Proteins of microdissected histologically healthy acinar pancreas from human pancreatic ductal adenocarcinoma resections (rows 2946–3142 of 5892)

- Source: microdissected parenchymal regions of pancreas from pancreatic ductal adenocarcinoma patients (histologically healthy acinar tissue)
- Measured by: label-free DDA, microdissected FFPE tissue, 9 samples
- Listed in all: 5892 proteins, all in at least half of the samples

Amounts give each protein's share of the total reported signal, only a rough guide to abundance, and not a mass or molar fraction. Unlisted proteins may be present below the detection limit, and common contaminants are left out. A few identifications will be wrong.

| gene name | protein | abundance (ppm) | detected in |
| --- | --- | --- | --- |
| RBMXL1 | RNA binding motif protein, X-linked-like-1 | 18 | 9/9 |
| NDUFA7 | NADH dehydrogenase [ubiquinone] 1 alpha subcomplex subunit 7 | 18 | 9/9 |
| OCRL | Inositol polyphosphate 5-phosphatase OCRL | 18 | 9/9 |
| FBXO22 | F-box only protein 22 | 18 | 9/9 |
| MRPL38 | Large ribosomal subunit protein mL38 | 18 | 9/9 |
| TXLNA | Alpha-taxilin | 18 | 9/9 |
| FAF1 | FAS-associated factor 1 | 18 | 9/9 |
| ATP8B3 | Phospholipid-transporting ATPase IK | 17 | 9/9 |
| PNKP | Bifunctional polynucleotide phosphatase/kinase | 17 | 9/9 |
| GUK1 | Guanylate kinase | 17 | 9/9 |
| C1R | Complement C1r subcomponent | 17 | 9/9 |
| ME1 | NADP-dependent malic enzyme | 17 | 9/9 |
| DUT | Deoxyuridine 5'-triphosphate nucleotidohydrolase, mitochondrial | 17 | 9/9 |
| PACSIN1 | Protein kinase C and casein kinase substrate in neurons protein 1 | 17 | 9/9 |
| VAMP8 | Vesicle-associated membrane protein 8 | 17 | 9/9 |
| SCAF1 | Splicing factor, arginine/serine-rich 19 | 17 | 9/9 |
| MIPEP | Mitochondrial intermediate peptidase | 17 | 9/9 |
| PRPF4 | U4/U6 small nuclear ribonucleoprotein Prp4 | 17 | 9/9 |
| STX12 | Syntaxin-12 | 17 | 9/9 |
| MYH2 | Myosin-2 | 17 | 9/9 |
| THYN1 | Thymocyte nuclear protein 1 | 17 | 9/9 |
| SDR39U1 | Epimerase family protein SDR39U1 | 17 | 9/9 |
| CLPX | ATP-dependent clpX-like chaperone, mitochondrial | 17 | 9/9 |
| WDR11 | WD repeat-containing protein 11 | 17 | 9/9 |
| WDR91 | WD repeat-containing protein 91 | 17 | 9/9 |
| MPC2 | Mitochondrial pyruvate carrier 2 | 17 | 9/9 |
| POLR1E | DNA-directed RNA polymerase I subunit RPA49 | 17 | 9/9 |
| SMTN | Smoothelin | 17 | 9/9 |
| ANXA13 | Annexin A13 | 17 | 9/9 |
| SF3A2 | Splicing factor 3A subunit 2 | 17 | 9/9 |
| NPR2 | Atrial natriuretic peptide receptor 2 | 17 | 9/9 |
| RRS1 | Ribosome biogenesis regulatory protein homolog | 17 | 9/9 |
| MRPL27 | Large ribosomal subunit protein bL27m | 17 | 9/9 |
| RHOT2 | Mitochondrial Rho GTPase 2 | 17 | 9/9 |
| DENND10 | DENN domain-containing protein 10 | 17 | 9/9 |
| SPATA20 | Spermatogenesis-associated protein 20 | 17 | 9/9 |
| CLCC1 | Chloride channel CLIC-like protein 1 | 17 | 9/9 |
| COG2 | Conserved oligomeric Golgi complex subunit 2 | 17 | 9/9 |
| LOXL2 | Lysyl oxidase homolog 2 | 17 | 9/9 |
| DLG3 | Disks large homolog 3 | 17 | 9/9 |
| NUP58 | Nucleoporin p58/p45 | 17 | 9/9 |
| G3BP2 | Ras GTPase-activating protein-binding protein 2 | 17 | 9/9 |
| ABCC1 | Multidrug resistance-associated protein 1 | 17 | 9/9 |
| RAP1GAP | Rap1 GTPase-activating protein 1 | 17 | 9/9 |
| PPP2R5D | Serine/threonine-protein phosphatase 2A 56 kDa regulatory subunit delta isoform | 17 | 9/9 |
| PPP1R12B | Protein phosphatase 1 regulatory subunit 12B | 17 | 9/9 |
| COMMD9 | COMM domain-containing protein 9 | 17 | 9/9 |
| TSPO | Translocator protein | 17 | 9/9 |
| YY1 | Transcriptional repressor protein YY1 | 17 | 9/9 |
| DHTKD1 | 2-oxoadipate dehydrogenase complex component E1 | 17 | 9/9 |
| RFC4 | Replication factor C subunit 4 | 17 | 9/9 |
| PELO | Protein pelota homolog | 17 | 9/9 |
| NEGR1 | Neuronal growth regulator 1 | 17 | 9/9 |
| CKMT1A | Creatine kinase U-type, mitochondrial | 17 | 9/9 |
| MYEF2 | Myelin expression factor 2 | 17 | 9/9 |
| SEC24B | Protein transport protein Sec24B | 17 | 9/9 |
| COL5A2 | Collagen alpha-2(V) chain | 17 | 9/9 |
| ALG6 | Dolichyl pyrophosphate Man9GlcNAc2 alpha-1,3-glucosyltransferase | 17 | 9/9 |
| MOXD1 | DBH-like monooxygenase protein 1 | 17 | 9/9 |
| HDGFL2 | Hepatoma-derived growth factor-related protein 2 | 17 | 9/9 |
| INSR | Insulin receptor | 17 | 9/9 |
| IK | Protein Red | 17 | 9/9 |
| PRRC2C | Protein PRRC2C | 17 | 9/9 |
| QPRT | Nicotinate-nucleotide pyrophosphorylase [carboxylating] | 17 | 9/9 |
| GOLPH3 | Golgi phosphoprotein 3 | 17 | 9/9 |
| FN3K | Fructosamine-3-kinase | 17 | 9/9 |
| SF3B4 | Splicing factor 3B subunit 4 | 17 | 9/9 |
| CDC23 | Cell division cycle protein 23 homolog | 17 | 9/9 |
| TBC1D10B | TBC1 domain family member 10B | 17 | 9/9 |
| SMARCB1 | SWI/SNF-related matrix-associated actin-dependent regulator of chromatin subfamily B member 1 | 17 | 9/9 |
| HCCS | Holocytochrome c-type synthase | 17 | 9/9 |
| CCDC90B | Coiled-coil domain-containing protein 90B, mitochondrial | 16 | 9/9 |
| RAB13 | Ras-related protein Rab-13 | 16 | 9/9 |
| PKP4 | Plakophilin-4 | 16 | 9/9 |
| FIP1L1 | Pre-mRNA 3'-end-processing factor FIP1 | 16 | 9/9 |
| VIPAS39 | Spermatogenesis-defective protein 39 homolog | 16 | 9/9 |
| WDR18 | WD repeat-containing protein 18 | 16 | 9/9 |
| LZTFL1 | Leucine zipper transcription factor-like protein 1 | 16 | 9/9 |
| CIB1 | Calcium and integrin-binding protein 1 | 16 | 9/9 |
| CTHRC1 | Collagen triple helix repeat-containing protein 1 | 16 | 9/9 |
| ZNRD2 | Protein ZNRD2 | 16 | 9/9 |
| CNPY3 | Protein canopy homolog 3 | 16 | 9/9 |
| IGLV1-47 | Immunoglobulin lambda variable 1-47 | 16 | 9/9 |
| MZB1 | Marginal zone B- and B1-cell-specific protein | 16 | 9/9 |
| EHHADH | Peroxisomal bifunctional enzyme | 16 | 9/9 |
| MYADM | Myeloid-associated differentiation marker | 16 | 9/9 |
| UBQLN1 | Ubiquilin-1 | 16 | 9/9 |
| SYK | Tyrosine-protein kinase SYK | 16 | 9/9 |
| ALDH1A2 | Retinal dehydrogenase 2 | 16 | 9/9 |
| TPRKB | EKC/KEOPS complex subunit TPRKB | 16 | 9/9 |
| WDR77 | Methylosome protein WDR77 | 16 | 9/9 |
| COMMD5 | COMM domain-containing protein 5 | 16 | 9/9 |
| FAM83H | Protein FAM83H | 16 | 9/9 |
| KDM1A | Lysine-specific histone demethylase 1A | 16 | 9/9 |
| SGTA | Small glutamine-rich tetratricopeptide repeat-containing protein alpha | 16 | 9/9 |
| TMSB4X | Thymosin beta-4 | 16 | 9/9 |
| ABR | Active breakpoint cluster region-related protein | 16 | 9/9 |
| TP53RK | EKC/KEOPS complex subunit TP53RK | 16 | 9/9 |
| HMGCL | Hydroxymethylglutaryl-CoA lyase, mitochondrial | 16 | 9/9 |
| EIF4G3 | Eukaryotic translation initiation factor 4 gamma 3 | 16 | 9/9 |
| TRA2A | Transformer-2 protein homolog alpha | 16 | 9/9 |
| MTPN | Myotrophin | 16 | 9/9 |
| PCOLCE | Procollagen C-endopeptidase enhancer 1 | 16 | 9/9 |
| RBBP7 | Histone-binding protein RBBP7 | 16 | 9/9 |
| MYO1F | Unconventional myosin-If | 16 | 9/9 |
| PKN1 | Serine/threonine-protein kinase N1 | 16 | 9/9 |
| OGA | Protein O-GlcNAcase | 16 | 9/9 |
| COMMD10 | COMM domain-containing protein 10 | 16 | 9/9 |
| SLC35B2 | Adenosine 3'-phospho 5'-phosphosulfate transporter 1 | 16 | 9/9 |
| TIGAR | Fructose-2,6-bisphosphatase TIGAR | 16 | 9/9 |
| NEMF | Ribosome quality control complex subunit NEMF | 16 | 9/9 |
| OXSM | 3-oxoacyl-[acyl-carrier-protein] synthase, mitochondrial | 16 | 9/9 |
| CD151 | CD151 antigen | 16 | 9/9 |
| HECTD3 | E3 ubiquitin-protein ligase HECTD3 | 16 | 9/9 |
| ADAMTS4 | A disintegrin and metalloproteinase with thrombospondin motifs 4 | 16 | 9/9 |
| SUPV3L1 | ATP-dependent RNA helicase SUPV3L1, mitochondrial | 16 | 9/9 |
| GTF2F1 | General transcription factor IIF subunit 1 | 16 | 9/9 |
| RNMT | mRNA cap guanine-N(7) methyltransferase | 16 | 9/9 |
| TBC1D2B | TBC1 domain family member 2B | 16 | 9/9 |
| RMDN2 | Regulator of microtubule dynamics protein 2 | 16 | 9/9 |
| CHMP3 | Charged multivesicular body protein 3 | 16 | 9/9 |
| CERS2 | Ceramide synthase 2 | 16 | 9/9 |
| DERL1 | Derlin-1 | 16 | 9/9 |
| POFUT1 | GDP-fucose protein O-fucosyltransferase 1 | 16 | 9/9 |
| ATPAF2 | ATP synthase mitochondrial F1 complex assembly factor 2 | 16 | 9/9 |
| AP5M1 | AP-5 complex subunit mu-1 | 16 | 9/9 |
| MMP7 | Matrilysin | 16 | 9/9 |
| VPS39 | Vam6/Vps39-like protein | 16 | 9/9 |
| TRIM29 | Tripartite motif-containing protein 29 | 16 | 9/9 |
| KIF21B | Kinesin-like protein KIF21B | 16 | 9/9 |
| AUH | Methylglutaconyl-CoA hydratase, mitochondrial | 16 | 9/9 |
| NPTN | Neuroplastin | 16 | 9/9 |
| IGFBP7 | Insulin-like growth factor-binding protein 7 | 16 | 9/9 |
| IGKV2D-24 | Probable non-functional immunoglobulin kappa variable 2D-24 | 16 | 9/9 |
| ARAF | Serine/threonine-protein kinase A-Raf | 16 | 9/9 |
| CSTF1 | Cleavage stimulation factor subunit 1 | 16 | 9/9 |
| CPA6 | Carboxypeptidase A6 | 16 | 8/9 |
| NLRX1 | NLR family member X1 | 16 | 9/9 |
| SLTM | SAFB-like transcription modulator | 16 | 9/9 |
| MRPL10 | Large ribosomal subunit protein uL10m | 16 | 9/9 |
| MAGED2 | Melanoma-associated antigen D2 | 16 | 9/9 |
| CARS2 | Probable cysteine--tRNA ligase, mitochondrial | 15 | 9/9 |
| SMC2 | Structural maintenance of chromosomes protein 2 | 15 | 8/9 |
| MSLN | Mesothelin | 15 | 9/9 |
| RNLS | Renalase | 15 | 8/9 |
| ITGA3 | Integrin alpha-3 | 15 | 9/9 |
| LEMD3 | Inner nuclear membrane protein Man1 | 15 | 9/9 |
| SPG21 | Maspardin | 15 | 9/9 |
| NUCKS1 | Nuclear ubiquitous casein and cyclin-dependent kinase substrate 1 | 15 | 9/9 |
| ATP1B3 | Sodium/potassium-transporting ATPase subunit beta-3 | 15 | 9/9 |
| ENAH | Protein enabled homolog | 15 | 9/9 |
| LSM14A | Protein LSM14 homolog A | 15 | 9/9 |
| CYP2S1 | Cytochrome P450 2S1 | 15 | 9/9 |
| ATP6V1D | V-type proton ATPase subunit D | 15 | 9/9 |
| ATP6AP1 | V-type proton ATPase subunit S1 | 15 | 9/9 |
| DHX32 | Putative pre-mRNA-splicing factor ATP-dependent RNA helicase DHX32 | 15 | 9/9 |
| OTC | Ornithine transcarbamylase, mitochondrial | 15 | 9/9 |
| PON2 | Serum paraoxonase/arylesterase 2 | 15 | 9/9 |
| LSP1 | Lymphocyte-specific protein 1 | 15 | 9/9 |
| MPDU1 | Mannose-P-dolichol utilization defect 1 protein | 15 | 9/9 |
| CDC73 | Parafibromin | 15 | 9/9 |
| XAB2 | Pre-mRNA-splicing factor SYF1 | 15 | 9/9 |
| FHL2 | Four and a half LIM domains protein 2 | 15 | 9/9 |
| TM7SF2 | Delta(14)-sterol reductase TM7SF2 | 15 | 9/9 |
| RIDA | 2-iminobutanoate/2-iminopropanoate deaminase | 15 | 9/9 |
| ITIH3 | Inter-alpha-trypsin inhibitor heavy chain H3 | 15 | 9/9 |
| HARS2 | Histidine--tRNA ligase, mitochondrial | 15 | 9/9 |
| PTPRF | Receptor-type tyrosine-protein phosphatase F | 15 | 9/9 |
| AGR3 | Anterior gradient protein 3 | 15 | 9/9 |
| ENO2 | Gamma-enolase | 15 | 9/9 |
| LACTB2 | Endoribonuclease LACTB2 | 15 | 9/9 |
| GNL3 | Guanine nucleotide-binding protein-like 3 | 15 | 9/9 |
| PDE12 | 2',5'-phosphodiesterase 12 | 15 | 9/9 |
| BCAS2 | Pre-mRNA-splicing factor SPF27 | 15 | 9/9 |
| JPT1 | Jupiter microtubule associated homolog 1 | 15 | 9/9 |
| GPT | Alanine aminotransferase 1 | 15 | 9/9 |
| CMPK2 | UMP-CMP kinase 2, mitochondrial | 15 | 9/9 |
| LTBP4 | Latent-transforming growth factor beta-binding protein 4 | 15 | 9/9 |
| SMPDL3B | Acid sphingomyelinase-like phosphodiesterase 3b | 15 | 9/9 |
| PPAT | Amidophosphoribosyltransferase | 15 | 9/9 |
| ACSS3 | Acyl-CoA synthetase short-chain family member 3, mitochondrial | 15 | 9/9 |
| WASHC2C | WASH complex subunit 2C | 15 | 9/9 |
| GDA | Guanine deaminase | 15 | 9/9 |
| TOR4A | Torsin-4A | 15 | 9/9 |
| MMS19 | MMS19 nucleotide excision repair protein homolog | 15 | 9/9 |
| ALG9 | Alpha-1,2-mannosyltransferase ALG9 | 15 | 9/9 |
| ITPA | Inosine triphosphate pyrophosphatase | 15 | 9/9 |
| MAP2 | Microtubule-associated protein 2 | 15 | 9/9 |
| IGLV3-9 | Immunoglobulin lambda variable 3-9 | 15 | 9/9 |
| DNAJC7 | DnaJ homolog subfamily C member 7 | 15 | 9/9 |
| TPD52L1 | Tumor protein D53 | 15 | 9/9 |
| RAB43 | Ras-related protein Rab-43 | 15 | 9/9 |
| STRIP1 | Striatin-interacting protein 1 | 15 | 9/9 |
| STRN3 | Striatin-3 | 15 | 9/9 |
| ZFR | Zinc finger RNA-binding protein | 15 | 9/9 |
| ACTR10 | Actin-related protein 10 | 15 | 9/9 |
| MAPK14 | Mitogen-activated protein kinase 14 | 15 | 9/9 |